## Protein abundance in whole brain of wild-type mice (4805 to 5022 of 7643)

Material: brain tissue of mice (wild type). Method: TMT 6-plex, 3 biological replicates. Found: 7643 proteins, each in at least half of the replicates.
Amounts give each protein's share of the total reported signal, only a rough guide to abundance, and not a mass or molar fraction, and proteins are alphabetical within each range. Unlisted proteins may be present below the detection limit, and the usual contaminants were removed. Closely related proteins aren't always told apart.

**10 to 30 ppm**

| symbol | protein |
| --- | --- |
| 1110037F02Rik | Protein 1110037F02Rik |
| Abcg1 | ATP-binding cassette sub-family G member 1 |
| Acot8 | Acyl-CoA thioesterase 8, isoform CRA_c |
| Add1 | Alpha-adducin |
| Adgrg1 | Adhesion G-protein coupled receptor G1 |
| Amz2 | Archaemetzincin-2 |
| Anapc7 | Anaphase-promoting complex subunit 7 |
| Ank2 | Ankyrin-2 |
| Ano6 | Anoctamin-6 |
| Anp32b | Acidic leucine-rich nuclear phosphoprotein 32 family member B |
| Anxa1 | Annexin |
| Apip | Methylthioribulose-1-phosphate dehydratase |
| Arhgef40 | Rho guanine nucleotide exchange factor 40 |
| Arl2 | ADP-ribosylation factor-like protein 2 |
| Arl5a | ADP-ribosylation factor-like protein 5A |
| Atg14 | Beclin 1-associated autophagy-related key regulator |
| Atp11b | MKIAA0956 protein |
| Atp11c | Phospholipid-transporting ATPase 11C |
| Atpaf2 | ATP synthase mitochondrial F1 complex assembly factor 2 |
| B4galnt1 | Putative uncharacterized protein |
| Bad | Bcl2-associated agonist of cell death |
| Bet1l | BET1-like protein |
| Birc2 | Baculoviral IAP repeat-containing protein 2 |
| Brinp2 | BMP/retinoic acid-inducible neural-specific protein 2 |
| C1qb | Complement C1q subcomponent subunit B |
| Cachd1 | VWFA and cache domain-containing protein 1 |
| Casp3 | Caspase-3 |
| Cdc40 | Pre-mRNA-processing factor 17 |
| Cdh18 | Protein Cdh18 |
| Chd8 | Chromodomain-helicase-DNA-binding protein 8 |
| Clic6 | Chloride intracellular channel protein 6 |
| Clns1a | Chloride channel, nucleotide-sensitive, 1A |
| Cmc1 | Putative uncharacterized protein |
| Cntn3 | Contactin-3 |
| Creb1 | CAMP response element binding protein |
| Crebbp | CREB-binding protein |
| Cstf1 | Cleavage stimulation factor subunit 1 |
| Ctc1 | CST complex subunit CTC1 |
| Ctsl | Procathepsin L |
| Cuedc2 | CUE domain-containing protein 2 |
| Cyp2j9 | unspecific monooxygenase |
| D3Ertd751e | UPF0462 protein C4orf33 homolog |
| Dcaf5 | Putative uncharacterized protein |
| Dcun1d2 | DCN1-like protein 2 |
| Dcxr | L-xylulose reductase |
| Ddhd1 | Phospholipase DDHD1 |
| Ddx24 | ATP-dependent RNA helicase DDX24 |
| Ddx27 | Probable ATP-dependent RNA helicase DDX27 |
| Ddx3y | Putative uncharacterized protein |
| Dennd4a | Protein Dennd4a |
| Dph2 | 2-(3-amino-3-carboxypropyl)histidine synthase subunit 2 |
| Dstyk | Dual serine/threonine and tyrosine protein kinase |
| Elp5 | Elongator complex protein 5 |
| Engase | Cytosolic endo-beta-N-acetylglucosaminidase |
| Enpp1 | Ectonucleotide pyrophosphatase/phosphodiesterase family member 1 |
| Epb4.1l3 | Band 4.1 C-terminal domain-containing protein |
| Epha5 | Ephrin type-A receptor 5 |
| Exosc9 | Exosc9 protein |
| F8a | 40-kDa huntingtin-associated protein |
| Fars2 | Phenylalanine--tRNA ligase, mitochondrial |
| Fbxo21 | F-box only protein 21 |
| Fgf12 | Fibroblast growth factor 12 |
| Fhit | Bis(5'-adenosyl)-triphosphatase |
| Fhl2 | Four and a half LIM domains 2, isoform CRA_a |
| Fig4 | Putative uncharacterized protein |
| Flrt3 | Leucine-rich repeat transmembrane protein FLRT3 |
| Foxk1 | Forkhead box protein K1 |
| Frmd5 | FERM domain-containing protein 5 |
| Frmpd4 | FERM and PDZ domain-containing protein 4 |
| Gemin4 | Gem-associated protein 4 |
| Gjb1 | Gap junction beta-1 protein |
| Gkap1 | G kinase-anchoring protein 1 |
| Gng10 | Guanine nucleotide-binding protein G(I)/G(S)/G(O) subunit gamma-10 |
| Gng8 | Guanine nucleotide-binding protein subunit gamma |
| Gosr2 | Golgi SNAP receptor complex member 2 |
| Gramd1a | Protein Aster-A |
| Gsg1l | Germ cell-specific gene 1-like protein |
| Gspt2 | Eukaryotic peptide chain release factor GTP-binding subunit ERF3B |
| Hddc2 | 5'-deoxynucleotidase HDDC2 |
| Hexim1 | Protein HEXIM1 |
| Hsd17b7 | 3-keto-steroid reductase/17-beta-hydroxysteroid dehydrogenase 7 |
| Igsf3 | Immunoglobulin superfamily member 3 |
| Ints7 | Integrator complex subunit 7 |
| Ipo11 | Importin-11 |
| Irf3 | Interferon regulatory factor 3, isoform CRA_a |
| Islr2 | Immunoglobulin superfamily-containing leucine-rich repeat protein 2 |
| Isoc2a | Isoc2a protein |
| Itgb5 | Integrin beta |
| Kcmf1 | E3 ubiquitin-protein ligase KCMF1 |
| Kcnj11 | ATP-sensitive inward rectifier potassium channel 11 |
| Kdm3b | Lysine-specific demethylase 3B |
| Kdm5a | Lysine-specific demethylase 5A |
| Kifc2 | Kinesin family member C2 |
| Kmt2a | Histone-lysine N-methyltransferase 2A |
| Larp4 | La-related protein 4 |
| Lhfpl4 | LHFPL tetraspan subfamily member 4 protein |
| Lias | Lipoyl synthase, mitochondrial |
| Lpin2 | Phosphatidate phosphatase LPIN2 |
| Lrrc4c | Leucine-rich repeat-containing protein 4C |
| Lrrc73 | Gm88 protein |
| Lrrc8c | Volume-regulated anion channel subunit LRRC8C |
| Man1b1 | Endoplasmic reticulum mannosyl-oligosaccharide 1,2-alpha-mannosidase |
| Mars2 | Methionine--tRNA ligase, mitochondrial |
| Mb | Myoglobin |
| Mdp1 | Magnesium-dependent phosphatase 1 |
| Mertk | Tyrosine-protein kinase Mer |
| Mettl16 | Methyltransferase-like protein 16 |
| Mfsd6 | Major facilitator superfamily domain-containing protein 6 |
| Mon1b | Vacuolar fusion protein MON1 homolog B |
| Mospd2 | Motile sperm domain-containing protein 2 |
| Mrpl43 | Large ribosomal subunit protein mL43 |
| Mrps2 | Small ribosomal subunit protein uS2m |
| Mrtfa | Myocardin-related transcription factor A |
| Mtm1 | Myotubularin |
| Mtpap | Poly(A) RNA polymerase, mitochondrial |
| Nanp | N-acylneuraminate-9-phosphatase |
| Ncoa1 | Nuclear receptor coactivator 1 |
| Necap2 | Putative uncharacterized protein |
| Neurl4 | Neuralized-like protein 4 |
| Nol6 | Nucleolar protein 6 |
| Nos3 | Nitric oxide synthase 3 |
| Npc2 | Putative uncharacterized protein |
| Npr2 | Atrial natriuretic peptide receptor 2 |
| Nr2f6 | Nuclear receptor subfamily 2 group F member 6 |
| Nr3c1 | Glucocorticoid receptor |
| Osbpl7 | Oxysterol-binding protein |
| Otud4 | OTU domain-containing protein 4 |
| Otulin | Ubiquitin thioesterase otulin |
| Pank2 | Pantothenate kinase 2, mitochondrial |
| Pars2 | Probable proline--tRNA ligase, mitochondrial |
| Parva | Alpha-parvin |
| Pcid2 | Pcid2 protein |
| Pcnx3 | Pecanex-like protein 3 |
| Pcsk2 | Putative uncharacterized protein |
| Pdlim1 | PDZ and LIM domain protein 1 |
| Pdlim7 | PDZ and LIM domain protein 7 |
| Pelo | Putative uncharacterized protein |
| Phf6 | PHD finger protein 6 |
| Pkn2 | Serine/threonine-protein kinase N2 |
| Plppr2 | Phospholipid phosphatase-related protein type 2 |
| Plxdc2 | Plexin domain-containing protein 2 |
| Pofut2 | Putative uncharacterized protein |
| Polr2h | DNA-directed RNA polymerases I, II, and III subunit RPABC3 |
| Polr3a | DNA-directed RNA polymerase |
| Ppfibp2 | Liprin-beta-2 |
| Ppwd1 | Peptidylprolyl isomerase domain and WD repeat-containing protein 1 |
| Prag1 | Inactive tyrosine-protein kinase PRAG1 |
| Prdx4 | Peroxiredoxin-4 |
| Prelp | Proline arginine-rich end leucine-rich repeat |
| Prmt7 | Protein arginine N-methyltransferase 7 |
| Psmg1 | Proteasome assembly chaperone 1 |
| Psph | Phosphoserine phosphatase |
| Q9D9H8 | Mitochondrial protein C2orf69 homolog |
| Rab13 | Ras-related protein Rab-13 |
| Rab37 | RAB37, member of RAS oncogene family, isoform CRA_a |
| Rbck1 | RanBP-type and C3HC4-type zinc finger-containing protein 1 |
| Rexo4 | RNA exonuclease 4 |
| Rhof | Rho-related GTP-binding protein RhoF |
| Rigi | Antiviral innate immune response receptor RIG-I |
| Rims4 | Regulating synaptic membrane exocytosis protein 4 |
| Rps6ka4 | Ribosomal protein S6 kinase alpha-4 |
| Rrp1 | Ribosomal RNA processing protein 1 homolog A |
| Rtn4rl2 | Reticulon-4 receptor-like 2 |
| Saraf | Store-operated calcium entry-associated regulatory factor |
| Sdsl | Serine dehydratase-like |
| Sec23b | Putative uncharacterized protein |
| Selenoh | Selenoprotein H |
| Selenot | Thioredoxin reductase-like selenoprotein T |
| Serinc1 | Axotomy induced glycoprotein 2 |
| Sf3b4 | Splicing factor 3B subunit 4 |
| Slc22a6 | Solute carrier family 22 member 6 |
| Slc7a8 | Large neutral amino acids transporter small subunit 2 |
| Snx13 | Sorting nexin-13 |
| Sorbs3 | Vinexin |
| Spen | Msx2-interacting protein |
| Srpk1 | SRSF protein kinase 1 |
| Stard7 | StAR-related lipid transfer protein 7, mitochondrial |
| Stat2 | Signal transducer and activator of transcription |
| Stmn2 | Putative uncharacterized protein |
| Taok3 | Serine/threonine-protein kinase TAO3 |
| Tbc1d8b | TBC1 domain family member 8B |
| Terf2 | Telomeric repeat-binding factor 2 |
| Thbs1 | Thrombospondin 1 |
| Tia1 | Cytotoxic granule associated RNA binding protein TIA1 |
| Timm23 | Translocase of inner mitochondrial membrane 23 homolog (Yeast) |
| Tk2 | Thymidine kinase 2, mitochondrial |
| Tmed8 | Tmed8 protein |
| Tmem143 | Transmembrane protein 143 |
| Tmem199 | Transmembrane protein 199 |
| Tmod3 | Putative uncharacterized protein |
| Tmtc3 | MCG142017, isoform CRA_a |
| Tmub1 | Transmembrane and ubiquitin-like domain-containing protein 1 |
| Tpbg | Trophoblast glycoprotein |
| Trhde | Thyrotropin-releasing hormone-degrading ectoenzyme |
| Trim25 | E3 ubiquitin/ISG15 ligase TRIM25 |
| Trim36 | E3 ubiquitin-protein ligase Trim36 |
| Trub1 | Pseudouridylate synthase TRUB1 |
| Ttc9c | Tetratricopeptide repeat protein 9C |
| Tyw5 | tRNA wybutosine-synthesizing protein 5 |
| Ube2g1 | Ubiquitin-conjugating enzyme E2 G1 |
| Ubtd2 | Ubiquitin domain-containing protein 2 |
| Ubxn2b | UBX domain-containing protein 2B |
| Ulk1 | Putative uncharacterized protein |
| Vezt | Vezatin |
| Wdr59 | GATOR2 complex protein WDR59 |
| Wtap | MCG16685, isoform CRA_d |
| Xab2 | Putative uncharacterized protein |
| Xrcc1 | Putative uncharacterized protein |
| Xrcc5 | X-ray repair cross-complementing protein 5 |
| Xrcc6 | X-ray repair cross-complementing protein 6 |
| Yif1b | Protein YIF1B |
| Yod1 | Ubiquitin thioesterase OTU1 |
| Zdhhc20 | Palmitoyltransferase ZDHHC20 |
| Zfr2 | Protein Zfr2 |
| Zmym2 | Zinc finger MYM-type protein 2 |
| Zmym3 | Zinc finger MYM-type protein 3 |
| Znf207 | BUB3-interacting and GLEBS motif-containing protein ZNF207 |
| Znf22 | Zinc finger protein 22 |